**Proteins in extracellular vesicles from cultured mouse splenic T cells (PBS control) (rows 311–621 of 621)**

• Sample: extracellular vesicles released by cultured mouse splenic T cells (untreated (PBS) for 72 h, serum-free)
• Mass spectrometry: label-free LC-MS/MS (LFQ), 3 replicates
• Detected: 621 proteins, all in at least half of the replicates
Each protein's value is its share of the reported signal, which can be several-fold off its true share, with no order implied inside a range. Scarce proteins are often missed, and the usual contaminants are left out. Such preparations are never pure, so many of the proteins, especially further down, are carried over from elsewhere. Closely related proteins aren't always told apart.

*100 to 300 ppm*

| symbol | description |
| --- | --- |
| Abi1 | Abl interactor 1 |
| Abracl | Costars family protein ABRACL |
| Acaa2 | 3-ketoacyl-CoA thiolase, mitochondrial |
| Add1 | Alpha-adducin |
| Aldh9a1 | 4-trimethylaminobutyraldehyde dehydrogenase |
| Anxa1 | Annexin A1 |
| Ap1b1 | AP-1 complex subunit beta-1 |
| Atp1b3 | Sodium/potassium-transporting ATPase subunit beta-3 |
| Atp2b1/Atp2b4 | Plasma membrane calcium-transporting ATPase 1 |
| Atp5f1b | ATP synthase F(1) complex catalytic subunit beta, mitochondrial |
| Brk1 | Protein BRICK1 |
| Cand1 | Cullin-associated NEDD8-dissociated protein 1 |
| Capns1 | Calpain small subunit 1 |
| Chmp4b | Charged multivesicular body protein 4b |
| Chp1 | Calcineurin B homologous protein 1 |
| Cib1 | Calcium and integrin-binding protein 1 |
| Colec10 | Collectin-10 |
| Crlf3 | Cytokine receptor-like factor 3 |
| Ddx5 | Probable ATP-dependent RNA helicase DDX5 |
| Dnm2 | Dynamin-2 |
| Eef1b | Elongation factor 1-beta |
| Eif4a2 | Eukaryotic initiation factor 4A-II |
| Eif5a/Eif5a2 | Eukaryotic translation initiation factor 5A-1 |
| Elmo1 | Engulfment and cell motility protein 1 |
| Eno3 | Beta-enolase |
| Esd | S-formylglutathione hydrolase |
| Ezr | Ezrin |
| Fcgr2 | Low affinity immunoglobulin gamma Fc region receptor II |
| Fkbp1a | Peptidyl-prolyl cis-trans isomerase FKBP1A |
| Galk1 | Galactokinase |
| Gar1 | H/ACA ribonucleoprotein complex subunit 1 |
| Gimap3/Gimap5 | GTPase IMAP family member 3 |
| Gmfg | Glia maturation factor gamma |
| Gnas | Guanine nucleotide-binding protein G(s) subunit alpha isoforms short |
| Gng5 | Guanine nucleotide-binding protein G(I)/G(S)/G(O) subunit gamma-5 |
| Got2 | Aspartate aminotransferase, mitochondrial |
| Grb2 | Growth factor receptor-bound protein 2 |
| H1-2/H1-3/H1-4/… | Histone H1.2 |
| H2-Aa | H-2 class II histocompatibility antigen, A-Q alpha chain |
| H2-Q7/H2-Q9 | H-2 class I histocompatibility antigen, Q7 alpha chain |
| H2ax/H2ac21 | Histone H2AX |
| H2az2/H2az1 | Histone H2A.V |
| Hmgb2 | High mobility group protein B2 |
| Hnrnpa1 | Heterogeneous nuclear ribonucleoprotein A1 |
| Hnrnpm | Heterogeneous nuclear ribonucleoprotein M |
| Hpcal1/Hpca | Hippocalcin-like protein 1 |
| Hprt1 | Hypoxanthine-guanine phosphoribosyltransferase |
| Hspa4 | Heat shock 70 kDa protein 4 |
| Hspa9 | Stress-70 protein, mitochondrial |
| Hspd1 | 60 kDa heat shock protein, mitochondrial |
| Icam1 | Intercellular adhesion molecule 1 |
| Kras | GTPase KRas |
| Lims1 | LIM and senescent cell antigen-like-containing domain protein 1 |
| Ly6c2/Ly6c1 | Lymphocyte antigen 6C2 |
| Ly6d | Lymphocyte antigen 6D |
| Ly9 | T-lymphocyte surface antigen Ly-9 |
| Mamdc2 | MAM domain-containing protein 2 |
| Mif | Macrophage migration inhibitory factor |
| Mtap | S-methyl-5'-thioadenosine phosphorylase |
| Mtpn | Myotrophin |
| Nans | N-acetylneuraminate-9-phosphate synthase |
| Napa | Alpha-soluble NSF attachment protein |
| Nras | GTPase NRas |
| Pa2g4 | Proliferation-associated protein 2G4 |
| Parvb | Beta-parvin |
| Pcbp2/Pcbp3 | Poly(rC)-binding protein 2 |
| Pdcd4 | Programmed cell death protein 4 |
| Pfkl | ATP-dependent 6-phosphofructokinase, liver type |
| Pgd | 6-phosphogluconate dehydrogenase, decarboxylating |
| Pgm1 | Phosphoglucomutase-1 |
| Pgm2 | Phosphopentomutase |
| Pip4k2a | Phosphatidylinositol 5-phosphate 4-kinase type-2 alpha |
| Ppp1cc | Serine/threonine-protein phosphatase PP1-gamma catalytic subunit |
| Prdx2 | Peroxiredoxin-2 |
| Prkar1a | cAMP-dependent protein kinase type I-alpha regulatory subunit |
| Psma3 | Proteasome subunit alpha type-3 |
| Psma4 | Proteasome subunit alpha type-4 |
| Psma6 | Proteasome subunit alpha type-6 |
| Psmb3 | Proteasome subunit beta type-3 |
| Psmb8 | Proteasome subunit beta type-8 |
| Ptbp1 | Polypyrimidine tract-binding protein 1 |
| Ptpn6 | Tyrosine-protein phosphatase non-receptor type 6 |
| Pygl | Glycogen phosphorylase, liver form |
| Rab21 | Ras-related protein Rab-21 |
| Rab35 | Ras-related protein Rab-35 |
| Rala/Ralb | Ras-related protein Ral-A |
| Rpl11 | Large ribosomal subunit protein uL5 |
| Rpl13 | Large ribosomal subunit protein eL13 |
| Rpl15 | Large ribosomal subunit protein eL15 |
| Rpl18a | Large ribosomal subunit protein eL20 |
| Rpl22 | Large ribosomal subunit protein eL22 |
| Rpl24 | Large ribosomal subunit protein eL24 |
| Rpl27a | Large ribosomal subunit protein uL15 |
| Rpl35a | Large ribosomal subunit protein eL33 |
| Rpl5 | Large ribosomal subunit protein uL18 |
| Rpl8 | Large ribosomal subunit protein uL2 |
| Rplp1 | Large ribosomal subunit protein P1 |
| Rps11 | Small ribosomal subunit protein uS17 |
| Rps12 | Small ribosomal subunit protein eS12 |
| Rps14 | Small ribosomal subunit protein uS11 |
| Rps18 | Small ribosomal subunit protein uS13 |
| Rps21 | Small ribosomal subunit protein eS21 |
| Rps23 | Small ribosomal subunit protein uS12 |
| Rps24 | Small ribosomal subunit protein eS24 |
| Rps26 | Small ribosomal subunit protein eS26 |
| Rps27/Rps27l | Small ribosomal subunit protein eS27 |
| Rps28 | Small ribosomal subunit protein eS28 |
| Rps6 | Small ribosomal subunit protein eS6 |
| Rps7 | Small ribosomal subunit protein eS7 |
| Sars1 | Serine--tRNA ligase, cytoplasmic |
| Selp | P-selectin |
| Septin1 | Septin-1 |
| Septin6 | Septin-6 |
| Septin7 | Septin-7 |
| Serbp1 | SERPINE1 mRNA-binding protein 1 |
| Sfpq | Splicing factor, proline- and glutamine-rich |
| Sit1 | Signaling threshold-regulating transmembrane adapter 1 |
| Slc16a1 | Monocarboxylate transporter 1 |
| Slc1a5 | Neutral amino acid transporter B(0) |
| Slc3a2 | Amino acid transporter heavy chain SLC3A2 |
| Slc44a1 | Choline transporter-like protein 1 |
| Snrpd2 | Small nuclear ribonucleoprotein Sm D2 |
| Snrpf | Small nuclear ribonucleoprotein F |
| Snrpg | Small nuclear ribonucleoprotein G |
| Srsf2 | Serine/arginine-rich splicing factor 2 |
| Srsf3 | Serine/arginine-rich splicing factor 3 |
| St13 | Hsc70-interacting protein |
| Steap3 | Metalloreductase STEAP3 |
| Stk4 | Serine/threonine-protein kinase 4 |
| Stxbp2 | Syntaxin-binding protein 2 |
| Sub1 | Activated RNA polymerase II transcriptional coactivator p15 |
| Tfr2 | Transferrin receptor protein 2 |
| Tmod3 | Tropomodulin-3 |
| Tpi1 | Triosephosphate isomerase |
| Tpt1 | Translationally-controlled tumor protein |
| Tspan14 | Tetraspanin-14 |
| Tufm | Elongation factor Tu, mitochondrial |
| Ube2n | Ubiquitin-conjugating enzyme E2 N |
| Vat1 | Synaptic vesicle membrane protein VAT-1 homolog |
| Vps35 | Vacuolar protein sorting-associated protein 35 |
| Wasf2 | Actin-binding protein WASF2 |

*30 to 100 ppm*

| gene name | name |
| --- | --- |
| Acadl | Long-chain specific acyl-CoA dehydrogenase, mitochondrial |
| Acat1 | Acetyl-CoA acetyltransferase, mitochondrial |
| Actbl2 | Beta-actin-like protein 2 |
| Add3 | Gamma-adducin |
| Anp32b | Acidic leucine-rich nuclear phosphoprotein 32 family member B |
| Anp32e | Acidic leucine-rich nuclear phosphoprotein 32 family member E |
| Anxa8 | Annexin A8 |
| Ap1m1 | AP-1 complex subunit mu-1 |
| Apex1 | DNA repair nuclease/redox regulator APEX1 |
| Arl1 | ADP-ribosylation factor-like protein 1 |
| Arpc5l | Actin-related protein 2/3 complex subunit 5-like protein |
| Atp1a2/Atp1a3/Atp1a4 | Sodium/potassium-transporting ATPase subunit alpha-2 |
| Atp1b1 | Sodium/potassium-transporting ATPase subunit beta-1 |
| B2m | Beta-2-microglobulin |
| Banf1 | Barrier-to-autointegration factor |
| Blmh | Bleomycin hydrolase |
| Bsg | Basigin |
| C1qbp | Complement component 1 Q subcomponent-binding protein, mitochondrial |
| Cab39 | Calcium-binding protein 39 |
| Calr | Calreticulin |
| Capn1 | Calpain-1 catalytic subunit |
| Capn5 | Calpain-5 |
| Cbr1 | Carbonyl reductase [NADPH] 1 |
| Cd37 | Leukocyte antigen CD37 |
| Cd84 | SLAM family member 5 |
| Cd8b | T-cell surface glycoprotein CD8 beta chain |
| Cmpk1 | UMP-CMP kinase |
| Cndp2 | Cytosolic non-specific dipeptidase |
| Cnn2 | Calponin-2 |
| Copa | Coatomer subunit alpha |
| Coro1c | Coronin-1C |
| Cpne3 | Copine-3 |
| Cs | Citrate synthase, mitochondrial |
| Csk | Tyrosine-protein kinase CSK |
| Ddt | D-dopachrome decarboxylase |
| Ddx39b | Spliceosome RNA helicase Ddx39b |
| Dync1h1 | Cytoplasmic dynein 1 heavy chain 1 |
| Eif3d | Eukaryotic translation initiation factor 3 subunit D |
| Eif3f | Eukaryotic translation initiation factor 3 subunit F |
| Eif3i | Eukaryotic translation initiation factor 3 subunit I |
| Elob | Elongin-B |
| Esyt1 | Extended synaptotagmin-1 |
| Ewsr1 | RNA-binding protein EWS |
| Gdi1 | Rab GDP dissociation inhibitor alpha |
| Glo1 | Lactoylglutathione lyase |
| Glud1 | Glutamate dehydrogenase 1, mitochondrial |
| Gnaq/Gna11 | Guanine nucleotide-binding protein G(q) subunit alpha |
| Gng10 | Guanine nucleotide-binding protein G(I)/G(S)/G(O) subunit gamma-10 |
| Got1 | Aspartate aminotransferase, cytoplasmic |
| Grap2 | GRB2-related adaptor protein 2 |
| Gsr | Glutathione reductase, mitochondrial |
| Hdac1/Hdac2 | Histone deacetylase 1 |
| Hnrnpa0 | Heterogeneous nuclear ribonucleoprotein A0 |
| Hnrnpab | Heterogeneous nuclear ribonucleoprotein A/B |
| Hnrnph1/Hnrnph2 | Heterogeneous nuclear ribonucleoprotein H |
| Icam2 | Intercellular adhesion molecule 2 |
| Ilf2 | Interleukin enhancer-binding factor 2 |
| Impa1 | Inositol monophosphatase 1 |
| Impdh2 | Inosine-5'-monophosphate dehydrogenase 2 |
| Ist1 | IST1 homolog |
| Itga4 | Integrin alpha-4 |
| Jak1 | Tyrosine-protein kinase JAK1 |
| Lama2 | Laminin subunit alpha-2 |
| Lamb1 | Laminin subunit beta-1 |
| Lasp1 | LIM and SH3 domain protein 1 |
| Limd2 | LIM domain-containing protein 2 |
| Lmna | Prelamin-A/C |
| Lrp1 | Prolow-density lipoprotein receptor-related protein 1 |
| Mapre1 | Microtubule-associated protein RP/EB family member 1 |
| Mapre2 | Microtubule-associated protein RP/EB family member 2 |
| Mob1a/Mob1b | MOB kinase activator 1A |
| Naca | Nascent polypeptide-associated complex subunit alpha |
| Ndrg3 | Protein NDRG3 |
| Nid1 | Nidogen-1 |
| Nono | Non-POU domain-containing octamer-binding protein |
| Nsf | Vesicle-fusing ATPase |
| Nt5c | 5'(3')-deoxyribonucleotidase, cytosolic type |
| Otub1 | Ubiquitin thioesterase OTUB1 |
| Pafah1b1 | Platelet-activating factor acetylhydrolase IB subunit beta |
| Pag1 | Phosphoprotein associated with glycosphingolipid-enriched microdomains 1 |
| Pecam1 | Platelet endothelial cell adhesion molecule |
| Pgk2 | Phosphoglycerate kinase 2 |
| Ppid | Peptidyl-prolyl cis-trans isomerase D |
| Ppp1ca | Serine/threonine-protein phosphatase PP1-alpha catalytic subunit |
| Ppp1r7 | Protein phosphatase 1 regulatory subunit 7 |
| Ppp3cb/Ppp3ca/Ppp3cc | Serine/threonine-protein phosphatase 2B catalytic subunit beta isoform |
| Prdx5 | Peroxiredoxin-5, mitochondrial |
| Prps1 | Ribose-phosphate pyrophosphokinase 1 |
| Psma2 | Proteasome subunit alpha type-2 |
| Psmb2 | Proteasome subunit beta type-2 |
| Psmb4 | Proteasome subunit beta type-4 |
| Psmc3 | 26S proteasome regulatory subunit 6A |
| Psmd11 | 26S proteasome non-ATPase regulatory subunit 11 |
| Psmd3 | 26S proteasome non-ATPase regulatory subunit 3 |
| Ptges3 | Prostaglandin E synthase 3 |
| Ptp4a2/Ptp4a1 | Protein tyrosine phosphatase type IVA 2 |
| Pygb | Glycogen phosphorylase, brain form |
| Q8C708 | Transmembrane protein C16orf54 homolog |
| Rab18 | Ras-related protein Rab-18 |
| Rab27a | Ras-related protein Rab-27A |
| Rab4a | Ras-related protein Rab-4A |
| Rab5b | Ras-related protein Rab-5B |
| Rab8b | Ras-related protein Rab-8B |
| Rap2c/Rap2a | Ras-related protein Rap-2c |
| Rcc2 | Protein RCC2 |
| Rpl10/Rpl10l | Large ribosomal subunit protein uL16 |
| Rpl23a | Large ribosomal subunit protein uL23 |
| Rpl30 | Large ribosomal subunit protein eL30 |
| Rpl32 | Large ribosomal subunit protein eL32 |
| Rpl35 | Large ribosomal subunit protein uL29 |
| Rps10 | Small ribosomal subunit protein eS10 |
| Rps6ka3 | Ribosomal protein S6 kinase alpha-3 |
| Rsu1 | Ras suppressor protein 1 |
| S100a11 | Protein S100-A11 |
| Scamp3 | Secretory carrier-associated membrane protein 3 |
| Septin9 | Septin-9 |
| Sfn | 14-3-3 protein sigma |
| Sh3bgrl3 | SH3 domain-binding glutamic acid-rich-like protein 3 |
| Skap1 | Src kinase-associated phosphoprotein 1 |
| Skp1 | S-phase kinase-associated protein 1 |
| Slamf6 | SLAM family member 6 |
| Slc25a5 | ADP/ATP translocase 2 |
| Snrnp70 | U1 small nuclear ribonucleoprotein 70 kDa |
| Snx2 | Sorting nexin-2 |
| Sod2 | Superoxide dismutase [Mn], mitochondrial |
| Spr | Sepiapterin reductase |
| Srsf7 | Serine/arginine-rich splicing factor 7 |
| Ssb | Lupus La protein homolog |
| Ssbp1 | Single-stranded DNA-binding protein, mitochondrial |
| Stat1 | Signal transducer and activator of transcription 1 |
| Stk10 | Serine/threonine-protein kinase 10 |
| Stk26 | Serine/threonine-protein kinase 26 |
| Stx12 | Syntaxin-12 |
| Stx7 | Syntaxin-7 |
| Sumo1 | Small ubiquitin-related modifier 1 |
| Tardbp | TAR DNA-binding protein 43 |
| Tecpr1 | Tectonin beta-propeller repeat-containing protein 1 |
| Tes | Testin |
| Tnfrsf14 | Tumor necrosis factor receptor superfamily member 14 |
| Tuba1a/Tuba3a | Tubulin alpha-1A chain |
| Tubb2a/Tubb2b | Tubulin beta-2A chain |
| U2af2 | Splicing factor U2AF 65 kDa subunit |
| Ube2v2/Ube2v1 | Ubiquitin-conjugating enzyme E2 variant 2 |
| Ubqln1 | Ubiquilin-1 |
| Ubqln2 | Ubiquilin-2 |
| Unc13d | Protein unc-13 homolog D |
| Vps26b | Vacuolar protein sorting-associated protein 26B |
| Xpo1 | Exportin-1 |
| Zap70 | Tyrosine-protein kinase ZAP-70 |

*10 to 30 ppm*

| gene name | protein name |
| --- | --- |
| Aco1 | Cytoplasmic aconitate hydratase |
| Arf5 | ADP-ribosylation factor 5 |
| Atp6v1a | V-type proton ATPase catalytic subunit A |
| Capg | Macrophage-capping protein |
| Cd1d2/Cd1d1 | Antigen-presenting glycoprotein CD1d2 |
| Dcps | m7GpppX diphosphatase |
| Eif2s1 | Eukaryotic translation initiation factor 2 subunit 1 |
| Erbin | Erbin |
| Gimap9 | GTPase IMAP family member 9 |
| Gmfb | Glia maturation factor beta |
| Hp1bp3 | Heterochromatin protein 1-binding protein 3 |
| Hsd17b10 | 3-hydroxyacyl-CoA dehydrogenase type-2 |
| Luc7l2/Luc7l | Putative RNA-binding protein Luc7-like 2 |
| Nbeal2 | Neurobeachin-like protein 2 |
| Pfkp | ATP-dependent 6-phosphofructokinase, platelet type |
| Ppp1cb | Serine/threonine-protein phosphatase PP1-beta catalytic subunit |
| Prdx3 | Thioredoxin-dependent peroxide reductase, mitochondrial |
| Psmc1 | 26S proteasome regulatory subunit 4 |
| S100a4 | Protein S100-A4 |
| Suclg2 | Succinate--CoA ligase [GDP-forming] subunit beta, mitochondrial |
| Taok3 | Serine/threonine-protein kinase TAO3 |